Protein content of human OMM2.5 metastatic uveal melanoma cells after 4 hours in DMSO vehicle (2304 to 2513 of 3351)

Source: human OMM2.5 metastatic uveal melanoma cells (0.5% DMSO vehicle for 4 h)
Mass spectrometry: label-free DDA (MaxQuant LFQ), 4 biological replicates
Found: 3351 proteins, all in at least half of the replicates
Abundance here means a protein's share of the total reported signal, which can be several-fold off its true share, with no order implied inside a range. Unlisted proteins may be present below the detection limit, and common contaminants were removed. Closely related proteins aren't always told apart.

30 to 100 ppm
AAR2, Protein AAR2 homolog
AASDHPPT, L-aminoadipate-semialdehyde dehydrogenase-phosphopantetheinyl transferase
ABCD1, ATP-binding cassette sub-family D member 1
ABHD11, sn-1-specific diacylglycerol lipase ABHD11
ACSS2, Acetyl-coenzyme A synthetase, cytoplasmic
ADD1, Alpha-adducin
ADD3, Gamma-adducin
AFDN, Afadin
AGL, Glycogen debranching enzyme
AGPS, Alkyldihydroxyacetonephosphate synthase, peroxisomal
AHCTF1, Protein ELYS
AMPD2, AMP deaminase 2
ARL1, ADP-ribosylation factor-like protein 1
ASH2L, Set1/Ash2 histone methyltransferase complex subunit ASH2
ATAD2, ATPase family AAA domain-containing protein 2
BCAP29, B-cell receptor-associated protein 29
BIRC6, Dual E2 ubiquitin-conjugating enzyme/E3 ubiquitin-protein ligase BIRC6
BMS1, Ribosome biogenesis protein BMS1 homolog
BOLA3, BolA-like protein 3
BPNT1, 3'(2'),5'-bisphosphate nucleotidase 1
BRD4, Bromodomain-containing protein 4
BUD23, 18S rRNA (guanine-N(7))-methyltransferase
BUD31, Protein BUD31 homolog
CARMIL1, F-actin-uncapping protein LRRC16A
CASS4, Cas scaffolding protein family member 4
CCNK, Cyclin-K
CCS, Copper chaperone for superoxide dismutase
CDC45, Cell division control protein 45 homolog
CDC73, Parafibromin
CDK5, Cyclin-dependent kinase 5
COIL, Coilin
COMMD1, COMM domain-containing protein 1
COPG2, Coatomer subunit gamma-2
CPD, Carboxypeptidase D
CPSF1, Cleavage and polyadenylation specificity factor subunit 1
CRNKL1, Crooked neck-like protein 1
CTSH, Pro-cathepsin H
CUX1, Homeobox protein cut-like 1
CWF19L1, CWF19-like protein 1
DCAF13, DDB1- and CUL4-associated factor 13
DDX20, Probable ATP-dependent RNA helicase DDX20
DDX56, Probable ATP-dependent RNA helicase DDX56
DHRS1, Dehydrogenase/reductase SDR family member 1
DNAJA4, DnaJ homolog subfamily A member 4
DNAJB4, DnaJ homolog subfamily B member 4
DNMT3A, DNA (cytosine-5)-methyltransferase 3A
DNPEP, Aspartyl aminopeptidase
DRAP1, Dr1-associated corepressor
DST, Dystonin
EDC4, Enhancer of mRNA-decapping protein 4
ELP1, Elongator complex protein 1
EMC4, ER membrane protein complex subunit 4
EPS15L1, Epidermal growth factor receptor substrate 15-like 1
ERBIN, Erbin
ERCC2, General transcription and DNA repair factor IIH helicase subunit XPD
ERGIC3, Endoplasmic reticulum-Golgi intermediate compartment protein 3
EXOC4, Exocyst complex component 4
EXOC5, Exocyst complex component 5
EXOSC10, Exosome complex component 10
EXOSC4, Exosome complex component RRP41
EXOSC7, Exosome complex component RRP42
FANCI, Fanconi anemia group I protein
FASTKD2, FAST kinase domain-containing protein 2, mitochondrial
FDFT1, Squalene synthase
FLOT1, Flotillin-1
FMNL2, Formin-like protein 2
FNTA, Protein farnesyltransferase/geranylgeranyltransferase type-1 subunit alpha
GABPA, GA-binding protein alpha chain
GATAD2A, Transcriptional repressor p66-alpha
GBF1, Golgi-specific brefeldin A-resistance guanine nucleotide exchange factor 1
GET4, Golgi to ER traffic protein 4 homolog
GINS2, DNA replication complex GINS protein PSF2
GLG1, Golgi apparatus protein 1
GNAI3, Guanine nucleotide-binding protein G(i) subunit alpha-3
GOLPH3, Golgi phosphoprotein 3
GRIPAP1, GRIP1-associated protein 1
GSDME, Gasdermin-E
GTF2F1, General transcription factor IIF subunit 1
GTF2H1, General transcription factor IIH subunit 1
GYG1, Glycogenin-1
GYS1, Glycogen [starch] synthase, muscle
HEBP1, Heme-binding protein 1
HIKESHI, Protein Hikeshi
INPP4B, Inositol polyphosphate 4-phosphatase type II
INTS13, Integrator complex subunit 13
IRF2BP2, Interferon regulatory factor 2-binding protein 2
IST1, IST1 homolog
KIF23, Kinesin-like protein KIF23
KIF2C, Kinesin-like protein KIF2C
KIF4A, Chromosome-associated kinesin KIF4A
KLC2, Kinesin light chain 2
KRI1, Protein KRI1 homolog
LIG1, DNA ligase 1
LIMCH1, LIM and calponin homology domains-containing protein 1
LIN7C, Protein lin-7 homolog C
LNPK, Endoplasmic reticulum junction formation protein lunapark
LSG1, Large subunit GTPase 1 homolog
LSM12, Protein LSM12
LSM4, U6 snRNA-associated Sm-like protein LSm4
LYPLA2, Acyl-protein thioesterase 2
LZTFL1, Leucine zipper transcription factor-like protein 1
MAD1L1, Mitotic spindle assembly checkpoint protein MAD1
MCAT, Malonyl-CoA-acyl carrier protein transacylase, mitochondrial
MCCC1, Methylcrotonoyl-CoA carboxylase subunit alpha, mitochondrial
MECP2, Methyl-CpG-binding protein 2
MET, Hepatocyte growth factor receptor
METTL16, RNA N(6)-adenosine-methyltransferase METTL16
METTL3, N(6)-adenosine-methyltransferase catalytic subunit METTL3
MIA3, Transport and Golgi organization protein 1 homolog
MMAB, Corrinoid adenosyltransferase MMAB
MORF4L1, Mortality factor 4-like protein 1
MPRIP, Myosin phosphatase Rho-interacting protein
MRFAP1, MORF4 family-associated protein 1
MRPL14, Large ribosomal subunit protein uL14m
MRPL39, Large ribosomal subunit protein mL39
MRPL55, Large ribosomal subunit protein mL55
MRPL58, Large ribosomal subunit protein mL62
MRPS34, Small ribosomal subunit protein mS34
MRPS9, Small ribosomal subunit protein uS9m
MSH3, DNA mismatch repair protein Msh3
MTA1, Metastasis-associated protein MTA1
MTFP1, Mitochondrial fission process protein 1
MYO1E, Unconventional myosin-Ie
MYO9B, Unconventional myosin-IXb
NADK2, NAD kinase 2, mitochondrial
NCAPG, Condensin complex subunit 3
NCOA7, Nuclear receptor coactivator 7
NDUFA13, NADH dehydrogenase [ubiquinone] 1 alpha subcomplex subunit 13
NDUFAF3, NADH dehydrogenase [ubiquinone] 1 alpha subcomplex assembly factor 3
NEFH, Neurofilament heavy polypeptide
NOC3L, Nucleolar complex protein 3 homolog
NOP53, Ribosome biogenesis protein NOP53
NSUN5, 28S rRNA (cytosine-C(5))-methyltransferase
NUDT2, Bis(5'-nucleosyl)-tetraphosphatase [asymmetrical]
NUP107, Nuclear pore complex protein Nup107
P3H1, Prolyl 3-hydroxylase 1
PAG1, Phosphoprotein associated with glycosphingolipid-enriched microdomains 1
PARVA, Alpha-parvin
PDXP, Chronophin
PELO, Protein pelota homolog
PEX14, Peroxisomal membrane protein PEX14
PEX19, Peroxisomal biogenesis factor 19
PI4K2A, Phosphatidylinositol 4-kinase type 2-alpha
PIGT, GPI-anchor transamidase component PIGT
PIN4, Peptidyl-prolyl cis-trans isomerase NIMA-interacting 4
PINX1, PIN2/TERF1-interacting telomerase inhibitor 1
POLB, DNA polymerase beta
POLR1D, DNA-directed RNA polymerases I and III subunit RPAC2
PREB, Guanine nucleotide-exchange factor SEC12
PRKCB, Protein kinase C beta type
PROS1, Vitamin K-dependent protein S
PRRC1, Protein PRRC1
PSME3IP1, PSME3-interacting protein
PSME4, Proteasome activator complex subunit 4
PUS1, Pseudouridylate synthase 1 homolog
PYCR1, Pyrroline-5-carboxylate reductase 1, mitochondrial
RAB18, Ras-related protein Rab-18
RAB23, Ras-related protein Rab-23
RAB3GAP2, Rab3 GTPase-activating protein non-catalytic subunit
RAB5B, Ras-related protein Rab-5B
RACGAP1, Rac GTPase-activating protein 1
RBBP6, E3 ubiquitin-protein ligase RBBP6
RBM27, RNA-binding protein 27
RBM42, RNA-binding protein 42
RBPMS, RNA-binding protein with multiple splicing
RCOR1/RCOR3, REST corepressor 1
RDH13, Retinol dehydrogenase 13
RFC3, Replication factor C subunit 3
RIF1, Telomere-associated protein RIF1
RPRD2, Regulation of nuclear pre-mRNA domain-containing protein 2
RRM2B, Ribonucleoside-diphosphate reductase subunit M2 B
RRP15, RRP15-like protein
RRP36, Ribosomal RNA processing protein 36 homolog
RTF2, Replication termination factor 2
RWDD1, RWD domain-containing protein 1
SAP30BP, SAP30-binding protein
SCRIB, Protein scribble homolog
SEC11C, Signal peptidase complex catalytic subunit SEC11C
SEC23B, Protein transport protein Sec23B
SEC24C, Protein transport protein Sec24C
SHMT1, Serine hydroxymethyltransferase, cytosolic
SLTM, SAFB-like transcription modulator
SMARCC1, SWI/SNF complex subunit SMARCC1
SMARCD1, SWI/SNF-related matrix-associated actin-dependent regulator of chromatin subfamily D member 1
SQLE, Squalene monooxygenase
STAM2, Signal transducing adapter molecule 2
STIM1, Stromal interaction molecule 1
TAOK3, Serine/threonine-protein kinase TAO3
TAX1BP1, Tax1-binding protein 1
TBC1D5, TBC1 domain family member 5
THEM6, Protein THEM6
THYN1, Thymocyte nuclear protein 1
TIMMDC1, Complex I assembly factor TIMMDC1, mitochondrial
TIPRL, TIP41-like protein
TMCO1, Calcium load-activated calcium channel
TRA2A, Transformer-2 protein homolog alpha
TRIP13, Pachytene checkpoint protein 2 homolog
TTN, Titin
UBE2Z, Ubiquitin-conjugating enzyme E2 Z
UQCC2, Ubiquinol-cytochrome c reductase complex assembly factor 2
USP10, Ubiquitin carboxyl-terminal hydrolase 10
USP47, Ubiquitin carboxyl-terminal hydrolase 47
UTP6, U3 small nucleolar RNA-associated protein 6 homolog
VASP, Vasodilator-stimulated phosphoprotein
VPS45, Vacuolar protein sorting-associated protein 45
WASH6P/WASH3P/WASH2P/…, WAS protein family homolog 6
YLPM1, YLP motif-containing protein 1
ZC3H11A, Zinc finger CCCH domain-containing protein 11A
ZMYND8, MYND-type zinc finger-containing chromatin reader ZMYND8
ZYX, Zyxin